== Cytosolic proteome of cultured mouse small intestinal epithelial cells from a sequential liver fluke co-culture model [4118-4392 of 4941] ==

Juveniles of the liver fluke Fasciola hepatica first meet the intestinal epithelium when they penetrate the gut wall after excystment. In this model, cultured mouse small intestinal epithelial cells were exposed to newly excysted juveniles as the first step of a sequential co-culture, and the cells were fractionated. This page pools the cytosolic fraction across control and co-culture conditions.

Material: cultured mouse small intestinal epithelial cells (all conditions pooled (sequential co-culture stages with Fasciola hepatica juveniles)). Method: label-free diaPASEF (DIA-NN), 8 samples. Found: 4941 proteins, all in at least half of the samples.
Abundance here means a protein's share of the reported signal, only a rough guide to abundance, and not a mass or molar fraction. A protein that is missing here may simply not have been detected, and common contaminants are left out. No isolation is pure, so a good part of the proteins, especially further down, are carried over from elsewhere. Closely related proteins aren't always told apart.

Symbol	Accession	Protein name	Amount (ppm)	Annotated in
Dhx33	Q80VY9	ATP-dependent RNA helicase DHX33	14	nucleus and nucleolus
Gcfc2	Q8BKT3	Intron Large complex component GCFC2	14	nucleus and nucleoplasm
Pdlim2	Q8R1G6	PDZ and LIM domain protein 2	14	cytoplasm and cytoskeleton
Ptp4a2	O70274	Protein tyrosine phosphatase type IVA 2	14	cell membrane and early endosome
Stag1	Q9D3E6	Cohesin subunit SA-1	14	nucleus and chromosome
Cdc20	Q9JJ66	Cell division cycle protein 20 homolog	14	cytoplasm and cytoskeleton
Rnf40	Q3U319	E3 ubiquitin-protein ligase BRE1B	14	nucleus
Nubp1	Q9R060	Cytosolic Fe-S cluster assembly factor NUBP1	14	cytoplasm and nucleus
Tinagl1	Q99JR5	Tubulointerstitial nephritis antigen-like	14	secreted
Cggbp1	Q8BHG9	CGG triplet repeat-binding protein 1	14	nucleus
Raet1b	O08603	Retinoic acid early-inducible protein 1-beta	14	cell membrane
Rfx1	P48377	MHC class II regulatory factor RFX1	14	nucleus
Ndel1	Q9ERR1	Nuclear distribution protein nudE-like 1	14	cytoplasm and cytoskeleton
N4bp1	Q6A037	NEDD4-binding protein 1	14	cytoplasm and cytosol
Mrpl19	Q9D338	Large ribosomal subunit protein bL19m	14	mitochondrion
Wdr45b	Q9CR39	WD repeat domain phosphoinositide-interacting protein 3	14	preautophagosomal structure and lysosome
Traf7	Q922B6	E3 ubiquitin-protein ligase TRAF7	14	cytoplasmic vesicle and cytoplasm
Rnf14	Q9JI90	E3 ubiquitin-protein ligase RNF14	14	cytoplasm and nucleus
Ednrb	P48302	Endothelin receptor type B	14	cell membrane
Mrpl44	Q9CY73	Large ribosomal subunit protein mL44	14	mitochondrion
Ncaph2	Q8BSP2	Condensin-2 complex subunit H2	14	nucleus
Kctd12	Q6WVG3	BTB/POZ domain-containing protein KCTD12	14	presynaptic cell membrane and postsynaptic cell membrane
Mrps15	Q9DC71	Small ribosomal subunit protein uS15m	14	mitochondrion
Raf1	Q99N57	RAF proto-oncogene serine/threonine-protein kinase	14	cytoplasm and cell membrane
Nrp1	P97333	Neuropilin-1	14	mitochondrion and cell membrane
Wtap	Q9ER69	Pre-mRNA-splicing regulator WTAP	14	nucleus and nucleoplasm
Toe1	Q9D2E2	Target of EGR1 protein 1	14	nucleus and nucleolus
Slc30a7	Q9JKN1	Zinc transporter 7	14	Golgi and cytoplasmic vesicle
Camsap2	Q8C1B1	Calmodulin-regulated spectrin-associated protein 2	14	cytoplasm and cytoskeleton
Smarcd2	Q99JR8	SWI/SNF-related matrix-associated actin-dependent regulator of chromatin subfamily D member 2	14	nucleus
Pan2	Q8BGF7	PAN2-PAN3 deadenylation complex catalytic subunit Pan2	14	cytoplasm and p-body
Smurf2	A2A5Z6	E3 ubiquitin-protein ligase SMURF2	14	nucleus and cytoplasm
Tmem165	P52875	Putative divalent cation/proton antiporter TMEM165	14	Golgi
Srcap	A0A087WNL7	Snf2-related CREBBP activator protein	14	
Lama4	P97927	Laminin subunit alpha-4	14	secreted and extracellular space
Tnk2	O54967	Activated CDC42 kinase 1	14	cell membrane and nucleus
Ablim1	Q8K4G5	Actin-binding LIM protein 1	14	cytoplasm and cytoskeleton
Nbn	Q9R207	Nibrin	14	nucleus and chromosome
Wsb2	O54929	WD repeat and SOCS box-containing protein 2	14	
Stx17	Q9D0I4	Syntaxin-17	14	endoplasmic reticulum and smooth endoplasmic reticulum membrane
Heatr5a	Q5PRF0	HEAT repeat-containing protein 5A	14	
Trub1	Q8C0D0	Pseudouridylate synthase TRUB1	14	nucleus and cytoplasm
Setd2	E9Q5F9	Histone-lysine N-methyltransferase SETD2	14	nucleus and chromosome
Zc3h13	E9Q784	Zinc finger CCCH domain-containing protein 13	14	nucleus and nucleoplasm
Rbsn	Q80Y56	Rabenosyn-5	14	cell membrane and early endosome membrane
Stt3b	Q3TDQ1	Dolichyl-diphosphooligosaccharide--protein glycosyltransferase subunit STT3B	14	endoplasmic reticulum
Nup188	Q6ZQH8	Nucleoporin NUP188	14	nucleus and nuclear pore complex
Grap	Q9CX99	GRB2-related adapter protein	14	membrane and synapse
Spryd7	Q3TFQ1	SPRY domain-containing protein 7	14	
Haus7	Q8BKT8	HAUS augmin-like complex subunit 7	14	cytoplasm and cytoskeleton
Bcar3	Q9QZK2	Breast cancer anti-estrogen resistance protein 3 homolog	14	cytoplasm and cell junction
Stard13	Q923Q2	StAR-related lipid transfer protein 13	14	cytoplasm and membrane
Rars2	Q3U186	Probable arginine--tRNA ligase, mitochondrial	14	mitochondrion
Slc1a5	P51912	Neutral amino acid transporter B(0)	14	cell membrane and melanosome
Gpn1	Q8VCE2	GPN-loop GTPase 1	14	cytoplasm and nucleus
Mtatp8	P03930	ATP synthase F(0) complex subunit 8	14	mitochondrion
Scrn3	Q3TMH2	Secernin-3	14	
Cask	O70589	Peripheral plasma membrane protein CASK	14	nucleus and cytoplasm
Brwd3	A2AHJ4	Bromodomain and WD repeat-containing protein 3	13	
Gk	Q64516	Glycerol kinase	13	mitochondrion and nucleus
Rnf20	Q5DTM8	E3 ubiquitin-protein ligase BRE1A	13	nucleus
Synrg	Q5SV85	Synergin gamma	13	cytoplasm and cytosol
Tpmt	O55060	Thiopurine S-methyltransferase	13	cytoplasm
Clk3	O35492	Dual specificity protein kinase CLK3	13	nucleus and cytoplasm
Chchd5	Q9CQP3	Coiled-coil-helix-coiled-coil-helix domain-containing protein 5	13	mitochondrion
Mvb12b	Q6KAU4	Multivesicular body subunit 12B	13	endosome and late endosome membrane
D2hgdh	Q8CIM3	D-2-hydroxyglutarate dehydrogenase, mitochondrial	13	mitochondrion
Golga1	Q9CW79	Golgin subfamily A member 1	13	Golgi and cytoplasmic vesicle
Plekhg1	F6S200	Pleckstrin homology domain containing, family G (with RhoGef domain) member 1	13	
Ndufs3	Q9DCT2	NADH dehydrogenase [ubiquinone] iron-sulfur protein 3, mitochondrial	13	mitochondrion
Timp3	P39876	Metalloproteinase inhibitor 3	13	secreted and extracellular space
Rp2	Q9EPK2	Protein XRP2	13	cell membrane and cell projection
Gcsh	Q91WK5	Glycine cleavage system H protein, mitochondrial	13	mitochondrion
Lamtor3	O88653	Ragulator complex protein LAMTOR3	13	late endosome membrane
Pigt	Q8BXQ2	GPI-anchor transamidase component PIGT	13	endoplasmic reticulum
Tcf25	Q8R3L2	Ribosome quality control complex subunit TCF25	13	nucleus and cytoplasm
Nbeal2	Q6ZQA0	Neurobeachin-like protein 2	13	endoplasmic reticulum
Alkbh3	Q8K1E6	Alpha-ketoglutarate-dependent dioxygenase alkB homolog 3	13	nucleus and cytoplasm
Trmt10a	Q8C1Z8	tRNA methyltransferase 10 homolog A	13	nucleus and nucleolus
Taok2	Q6ZQ29	Serine/threonine-protein kinase TAO2	13	cytoplasmic vesicle membrane and cytoplasm
Slc25a22	Q9D6M3	Mitochondrial glutamate carrier 1	13	mitochondrion
App	P12023	Amyloid-beta precursor protein	13	cell membrane and membrane
Yrdc	Q3U5F4	Threonylcarbamoyl-AMP synthase	13	cytoplasm and mitochondrion
Tmem11	Q8BK08	Transmembrane protein 11, mitochondrial	13	mitochondrion
Taf15	Q8BQ46	TAF15 RNA polymerase II, TATA box binding protein (TBP)-associated factor	13	
Mrpl45	Q9D0Q7	Large ribosomal subunit protein mL45	13	mitochondrion
Dynlt1	P51807	Dynein light chain Tctex-type 1	13	Golgi and cytoplasm
Rufy2	Q8R4C2	RUN and FYVE domain-containing protein 2	13	nucleus
Nadk2	Q8C5H8	NAD kinase 2, mitochondrial	13	mitochondrion
Nup35	Q8R4R6	Nucleoporin NUP35	13	nucleus and nuclear pore complex
Trrap	Q80YV3	Transformation/transcription domain-associated protein	13	nucleus
Tmem214	Q8BM55	Transmembrane protein 214	13	endoplasmic reticulum
Yars2	Q8BYL4	Tyrosine--tRNA ligase, mitochondrial	13	mitochondrion
Raet1c	O08604	Retinoic acid early-inducible protein 1-gamma	13	cell membrane
Znf598	Q80YR4	E3 ubiquitin-protein ligase ZNF598	13	cytoplasm and cytosol
Lamb2	Q61292	Laminin subunit beta-2	13	secreted and extracellular space
Prkrip1	Q9CWV6	PRKR-interacting protein 1	13	nucleus and nucleolus
Q3TQI7	Q3TQI7	Splicing factor C9orf78 homolog	13	nucleus and chromosome
Dalrd3	Q6PJN8	DALR anticodon-binding domain-containing protein 3	13	
Abcd3	P55096	ATP-binding cassette sub-family D member 3	13	peroxisome
Plxna4	Q80UG2	Plexin-A4	13	cell membrane
Tacc2	Q9JJG0	Transforming acidic coiled-coil-containing protein 2	13	cytoplasm and nucleus
Atf7ip	Q7TT18	Activating transcription factor 7-interacting protein 1	13	nucleus
Mcc	E9PWI3	Mutated in colorectal cancers	13	
Phpt1	Q9DAK9	14 kDa phosphohistidine phosphatase	13	cytoplasm
Vhl	P40338	von Hippel-Lindau disease tumor suppressor	13	cytoplasm and cell membrane
Hypk	Q9CR41	Huntingtin-interacting protein K	13	nucleus and cytoplasm
Akap10	O88845	A-kinase anchor protein 10, mitochondrial	13	mitochondrion and membrane
Copz2	Q9JHH9	Coatomer subunit zeta-2	13	cytoplasm and cytosol
Tbl1xr1	Q8BHJ5	F-box-like/WD repeat-containing protein TBL1XR1	13	nucleus
Pdp1	Q3UV70	[Pyruvate dehydrogenase [acetyl-transferring]]-phosphatase 1, mitochondrial	13	mitochondrion
Tpx2	A2APB8	Targeting protein for Xklp2	13	nucleus and cytoplasm
Ckap2	Q3V1H1	Cytoskeleton-associated protein 2	13	cytoplasm and cytoskeleton
Fam171a2	A2A699	Protein FAM171A2	13	membrane
Mrpl13	Q9D1P0	Large ribosomal subunit protein uL13m	13	mitochondrion
Tor3a	Q9ER38	Torsin-3A	13	cytoplasm and endoplasmic reticulum
Coa6	Q8BGD8	Cytochrome c oxidase assembly factor 6 homolog	13	mitochondrion
Cyb5r4	Q3TDX8	Cytochrome b5 reductase 4	13	endoplasmic reticulum
Seh1l	Q8R2U0	Nucleoporin SEH1	13	chromosome and centromere
Ints6	Q6PCM2	Integrator complex subunit 6	13	nucleus and chromosome
Tgfbr2	Q62312	TGF-beta receptor type-2	13	cell membrane and membrane raft
Pip5k1a	P70182	Phosphatidylinositol 4-phosphate 5-kinase type-1 alpha	13	cell membrane and cytoplasm
Ccdc88a	Q5SNZ0	Girdin	13	cell membrane and cytoplasm
Sdhaf2	Q8C6I2	Succinate dehydrogenase assembly factor 2, mitochondrial	13	mitochondrion
Sipa1l3	G3X9J0	Signal-induced proliferation-associated 1-like protein 3	13	apical cell membrane
Stx4	P70452	Syntaxin-4	13	cell membrane and cell projection
Prmt9	Q3U3W5	Protein arginine N-methyltransferase 9	13	cytoplasm
Srek1	Q8BZX4	Splicing regulatory glutamine/lysine-rich protein 1	13	nucleus
Tdp1	Q8BJ37	Tyrosyl-DNA phosphodiesterase 1	13	nucleus and cytoplasm
Ctu1	Q99J10	Cytoplasmic tRNA 2-thiolation protein 1	13	cytoplasm
Mrpl22	Q8BU88	Large ribosomal subunit protein uL22m	13	mitochondrion
Armcx3	Q8BHS6	Armadillo repeat-containing X-linked protein 3	13	mitochondrion and cytoplasm
Aifm2	Q8BUE4	Ferroptosis suppressor protein 1	13	lipid droplet and cell membrane
Knstrn	Q9D9Z1	Small kinetochore-associated protein	13	nucleus and chromosome
Rmnd5a	Q80YQ8	E3 ubiquitin-protein ligase RMND5A	13	nucleus and nucleoplasm
Slc29a1	Q9JIM1	Equilibrative nucleoside transporter 1	12	basolateral cell membrane and apical cell membrane
Cep250	Q60952	Centrosome-associated protein CEP250	12	cytoplasm and perinuclear region
Ndufa9	Q9DC69	NADH dehydrogenase [ubiquinone] 1 alpha subcomplex subunit 9, mitochondrial	12	mitochondrion
Chaf1a	Q9QWF0	Chromatin assembly factor 1 subunit A	12	nucleus
Jund	P15066	Transcription factor JunD	12	nucleus
Riok2	Q9CQS5	Serine/threonine-protein kinase RIO2	12	cytoplasm
Plcb4	Q91UZ1	1-phosphatidylinositol 4,5-bisphosphate phosphodiesterase	12	
Ephb3/Ephb4	P54754	Ephrin type-B receptor 3	12	cell membrane and cell projection
Anpep	P97449	Aminopeptidase N	12	cell membrane
Rap2c	Q8BU31	Ras-related protein Rap-2c	12	cytoplasm and recycling endosome membrane
Ube2s	Q921J4	Ubiquitin-conjugating enzyme E2 S	12	
Gbp3	Q61107	Guanylate-binding protein 3	12	cytoplasm and perinuclear region
Capn5	O08688	Calpain-5	12	
Optn	Q8K3K8	Optineurin	12	cytoplasm and perinuclear region
Trpc4ap	Q9JLV2	Short transient receptor potential channel 4-associated protein	12	cytoplasm and perinuclear region
Herc1	E9PZP8	HECT-type E3 ubiquitin transferase	12	
Emc7	Q9EP72	Endoplasmic reticulum membrane protein complex subunit 7	12	endoplasmic reticulum
D17h6s53e	Q9Z1R4	Uncharacterized protein C6orf47 homolog	12	
Mrps18b	Q99N84	Small ribosomal subunit protein mS40	12	mitochondrion
Cactin	Q9CS00	Splicing factor Cactin	12	nucleus and cytoplasm
Tjap1	Q9DCD5	Tight junction-associated protein 1	12	Golgi and cell junction
Pdpk1	Q9Z2A0	3-phosphoinositide-dependent protein kinase 1	12	cytoplasm and nucleus
Hars2	Q99KK9	Histidine--tRNA ligase, mitochondrial	12	mitochondrion
Ndufb6	Q3UIU2	NADH dehydrogenase [ubiquinone] 1 beta subcomplex subunit 6	12	mitochondrion
Eno2	P17183	Gamma-enolase	12	cytoplasm and cell membrane
Map3k7	Q62073	Mitogen-activated protein kinase kinase kinase 7	12	cytoplasm and cell membrane
Mvk	Q9R008	Mevalonate kinase	12	cytoplasm and peroxisome
Chmp6	P0C0A3	Charged multivesicular body protein 6	12	endomembrane system and endosome membrane
Fxn	O35943	Frataxin, mitochondrial	12	mitochondrion and cytoplasm
Fuca2	Q99KR8	Plasma alpha-L-fucosidase	12	secreted
E2f4	Q8R0K9	Transcription factor E2F4	12	nucleus
Ahr	P30561	Aryl hydrocarbon receptor	12	cytoplasm and nucleus
Smpd4	Q6ZPR5	Sphingomyelin phosphodiesterase 4	12	endoplasmic reticulum and Golgi
Samd4b	Q80XS6	Protein Smaug homolog 2	12	cytoplasm and nucleus
Haus6	Q6NV99	HAUS augmin-like complex, subunit 6	12	
Uhrf1	Q8VDF2	E3 ubiquitin-protein ligase UHRF1	12	nucleus
Yif1b	Q9CX30	Protein YIF1B	12	endoplasmic reticulum and Golgi
Bms1	Q6PGF5	BMS1 homolog, ribosome assembly protein (Yeast)	12	
Kdm4a	Q8BW72	Lysine-specific demethylase 4A	12	nucleus
Ptrh2	Q8R2Y8	Peptidyl-tRNA hydrolase 2, mitochondrial	12	mitochondrion
Mgmt	P26187	Methylated-DNA--protein-cysteine methyltransferase	12	nucleus
Csnk1e	Q9JMK2	Casein kinase I isoform epsilon	12	cytoplasm and nucleus
Acyp2	P56375	Acylphosphatase-2	12	
Nelfe	P19426	Negative elongation factor E	12	nucleus and chromosome
Gnpnat1	Q9JK38	Glucosamine 6-phosphate N-acetyltransferase	12	Golgi and endosome membrane
Pip4p2	Q9CZX7	Type 2 phosphatidylinositol 4,5-bisphosphate 4-phosphatase	12	late endosome membrane and lysosome
Lgalsl	Q8VED9	Galectin-related protein	12	
Rbm28	Q8CGC6	RNA-binding protein 28	12	nucleus and nucleolus
Smarcad1	Q04692	SWI/SNF-related matrix-associated actin-dependent regulator of chromatin subfamily A containing DEAD/H box 1	12	nucleus and chromosome
Iscu	Q9D7P6	Iron-sulfur cluster assembly enzyme ISCU	12	mitochondrion
Lars2	Q8VDC0	Probable leucine--tRNA ligase, mitochondrial	12	mitochondrion
Unk	Q8BL48	RING finger protein unkempt homolog	12	cytoplasm
Smad1/Smad5	P70340	Mothers against decapentaplegic homolog 1	12	cytoplasm and nucleus
Znf638	Q61464	Zinc finger protein 638	12	nucleus
Yy1	Q00899	Transcriptional repressor protein YY1	12	nucleus and cytoplasm
Aars2	Q14CH7	Alanine--tRNA ligase, mitochondrial	12	mitochondrion
Ndufaf5	A2APY7	Arginine-hydroxylase NDUFAF5, mitochondrial	12	mitochondrion
Haus5	Q9D786	HAUS augmin-like complex subunit 5	12	cytoplasm and cytoskeleton
Podxl	Q9R0M4	Podocalyxin	12	apical cell membrane and cell projection
Tmem30a	Q8VEK0	Cell cycle control protein 50A	12	membrane and cell membrane
Nbas	E9Q411	Neuroblastoma amplified sequence	12	
Gimap9	G3X987	GTPase IMAP family member 9	12	
Ube2a	Q9Z255	Ubiquitin-conjugating enzyme E2 A	12	late endosome and lysosome
Arb2a	Q3TNH5	Cotranscriptional regulator ARB2A	12	nucleus and cytoplasm
Znf830	Q8R1N0	Zinc finger protein 830	12	nucleus and chromosome
Piezo1	E2JF22	Piezo-type mechanosensitive ion channel component 1	12	endoplasmic reticulum and cell membrane
Ccnh	Q61458	Cyclin-H	12	nucleus
Sin3a	Q60520	Paired amphipathic helix protein Sin3a	12	nucleus and nucleolus
Med23	Q80YQ2	Mediator of RNA polymerase II transcription subunit 23	12	nucleus
Zfyve1	Q810J8	Zinc finger FYVE domain-containing protein 1	12	Golgi and endoplasmic reticulum
Rasal2	D3YUS5	RAS protein activator like 2	12	
Isoc2a	P85094	Isochorismatase domain-containing protein 2A	12	cytoplasm and nucleus
Gpaa1	Q9WTK3	GPI-anchor transamidase component GPAA1	11	endoplasmic reticulum
Notch4	P31695	Neurogenic locus notch homolog protein 4	11	cell membrane and nucleus
Serhl	Q9EPB5	Serine hydrolase-like protein	11	cytoplasm and perinuclear region
Atp8a1	P70704	Phospholipid-transporting ATPase IA	11	cytoplasmic vesicle and secretory vesicle
Ly75	Q60767	Lymphocyte antigen 75	11	membrane
Mocs2	Q9Z224	Molybdopterin synthase sulfur carrier subunit	11	cytoplasm and cytosol
Trim26	Q99PN3	Tripartite motif-containing protein 26	11	cytoplasm and nucleus
Rassf3	Q99P51	Ras association domain-containing protein 3	11	cytoplasm and cytoskeleton
Pi4kb	Q8BKC8	Phosphatidylinositol 4-kinase beta	11	endomembrane system and mitochondrion
Tmem120a	Q8C1E7	Transmembrane protein 120A	11	cell membrane and nucleus
Tbc1d5	Q80XQ2	TBC1 domain family member 5	11	endosome membrane and cytoplasmic vesicle
Jak1	P52332	Tyrosine-protein kinase JAK1	11	endomembrane system
Pan3	Q640Q5	PAN2-PAN3 deadenylation complex subunit Pan3	11	cytoplasm and p-body
Hmgn1	P18608	Non-histone chromosomal protein HMG-14	11	nucleus and cytoplasm
Zmym2	Q9CU65	Zinc finger MYM-type protein 2	11	nucleus
Rere	Q80TZ9	Arginine-glutamic acid dipeptide repeats protein	11	nucleus and pml body
Slc35b2	Q91ZN5	Adenosine 3'-phospho 5'-phosphosulfate transporter 1	11	Golgi
Rpl7l1	Q9D8M4	Large ribosomal subunit protein uL30-like 1	11	
Icam1	P13597	Intercellular adhesion molecule 1	11	membrane
Atp13a1	Q9EPE9	Endoplasmic reticulum transmembrane helix translocase	11	endoplasmic reticulum
Cox7a2l	Q61387	Cytochrome c oxidase subunit 7A2-like, mitochondrial	11	mitochondrion
Apool	Q78IK4	MICOS complex subunit Mic27	11	mitochondrion
Mrpl3	Q99N95	Large ribosomal subunit protein uL3m	11	mitochondrion
Hdac4	Q6NZM9	Histone deacetylase 4	11	nucleus and cytoplasm
Mrpl9	Q99N94	Large ribosomal subunit protein bL9m	11	mitochondrion
Kidins220	A0A1Y7VME9	Kinase D-interacting substrate of 220 kDa	11	
Borcs7	Q9CRC6	BLOC-1-related complex subunit 7	11	lysosome
Bckdhb	Q6P3A8	2-oxoisovalerate dehydrogenase subunit beta, mitochondrial	11	mitochondrion
Pikfyve	Q9Z1T6	1-phosphatidylinositol 3-phosphate 5-kinase	11	endosome membrane and early endosome membrane
Twsg1	Q9EP52	Twisted gastrulation protein homolog 1	11	secreted
Kct2	Q8K201	Keratinocyte-associated transmembrane protein 2	11	membrane
Ubac1	Q8VDI7	Ubiquitin-associated domain-containing protein 1	11	cytoplasm
Smug1	Q6P5C5	Single-strand selective monofunctional uracil DNA glycosylase	11	nucleus
Snx7	Q9CY18	Sorting nexin-7	11	early endosome membrane
Pnpla2	Q8BJ56	Patatin-like phospholipase domain-containing protein 2	11	lipid droplet and cell membrane
Ltc4s	Q60860	Leukotriene C4 synthase	11	nucleus and endoplasmic reticulum
Pak4	Q8BTW9	Serine/threonine-protein kinase PAK 4	11	cytoplasm
Smcr8	Q3UMB5	Guanine nucleotide exchange protein SMCR8	11	cytoplasm and nucleus
Timm10b	Q9WV96	Mitochondrial import inner membrane translocase subunit Tim10 B	11	mitochondrion
Tmem168	Q91VX9	Transmembrane protein 168	11	nucleus
Scyl3	Q9DBQ7	Protein-associating with the carboxyl-terminal domain of ezrin	11	cytoplasm and Golgi
Mrpl28	Q9D1B9	Large ribosomal subunit protein bL28m	11	mitochondrion
Impact	O55091	Protein IMPACT	11	cytoplasm
Nck2	O55033	Cytoplasmic protein NCK2	11	cytoplasm and endoplasmic reticulum
Slc30a1	Q60738	Proton-coupled zinc antiporter SLC30A1	11	cell membrane and basolateral cell membrane
Kbtbd4	Q8R179	Kelch repeat and BTB domain-containing protein 4	11	
Syne2	Q6ZWQ0	Nesprin-2	11	nucleus and sarcoplasmic reticulum membrane
Apoo	Q9DCZ4	MICOS complex subunit Mic26	11	mitochondrion and endoplasmic reticulum
Tdrd3	Q91W18	Tudor domain-containing protein 3	11	cytoplasm and nucleus
F8a1	Q00558	40-kDa huntingtin-associated protein	11	cytoplasm and nucleus
H1-2	P15864	Histone H1.2	11	nucleus and chromosome
Chst14	Q80V53	Carbohydrate sulfotransferase 14	11	Golgi
Prc1	Q99K43	Protein regulator of cytokinesis 1	11	nucleus and cytoplasm
Aatf	Q9JKX4	Protein AATF	11	nucleus and nucleolus
Mastl	Q8C0P0	Serine/threonine-protein kinase greatwall	11	cytoplasm and cytoskeleton
Cav2	Q9WVC3	Caveolin-2	11	nucleus and cytoplasm
Stxbp5	Q8K400	Syntaxin-binding protein 5	11	cytoplasm and cell membrane
Ccnd3	P30282	G1/S-specific cyclin-D3	11	nucleus and cytoplasm
Zswim8	Q3UHH1	Zinc finger SWIM domain-containing protein 8	11	cytoplasm and cytosol
Afg2b	A0A7N9VSG0	ATPase family gene 2 protein homolog B	11	cytoplasm and cytoskeleton
Maf1	Q9D0U6	Repressor of RNA polymerase III transcription MAF1 homolog	11	nucleus and cytoplasm
Myzap	Q3UIJ9	Myocardial zonula adherens protein	11	cytoplasm and cytoskeleton
Tmbim6	Q9D2C7	Bax inhibitor 1	10	endoplasmic reticulum
Aldh1b1	Q9CZS1	Aldehyde dehydrogenase X, mitochondrial	10	mitochondrion
Trappc9	Q3U0M1	Trafficking protein particle complex subunit 9	10	Golgi and endoplasmic reticulum
Ntpcr	Q9CQA9	Cancer-related nucleoside-triphosphatase homolog	10	
Rrp15	Q9CYX7	RRP15-like protein	10	
Hps6	Q8BLY7	BLOC-2 complex member HPS6	10	microsome membrane and cytoplasm